# rpsT (Small ribosomal subunit protein bS20) in Akkermansia muciniphila

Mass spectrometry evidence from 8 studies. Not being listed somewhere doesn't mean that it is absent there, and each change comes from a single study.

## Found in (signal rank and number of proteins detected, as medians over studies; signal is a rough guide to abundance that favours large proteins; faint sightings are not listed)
  cultured cells  rank 440 of 1400 (6 studies, 150 to 900)
  feces (Mus musculus with Bacteroides caecimuris with Akkermansia muciniphila)  rank 880 of 3900 (1 study)

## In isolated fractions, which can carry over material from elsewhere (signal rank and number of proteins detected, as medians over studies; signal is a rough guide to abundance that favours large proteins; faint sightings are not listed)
  cultured cells, extracellular vesicles  rank 180 of 1400 (2 studies, 24 to 340)

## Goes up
  added Akkermansia muciniphila vs Bacteroides caecimuris alone, in control mice — feces of gnotobiotic mice colonized with Bacteroides caecimuris — quantified only in wild type, +Akkermansia (n=6)
  added Akkermansia muciniphila vs Bacteroides caecimuris alone, in Hsp60-deleted mice — feces of gnotobiotic mice colonized with Bacteroides caecimuris — quantified only in Hsp60 deletion, +Akkermansia (n=6)

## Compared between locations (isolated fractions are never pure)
  extracellular vesicles vs EV-free supernatant — secreted fractions of Akkermansia muciniphila culture medium — 13-fold higher (n=3)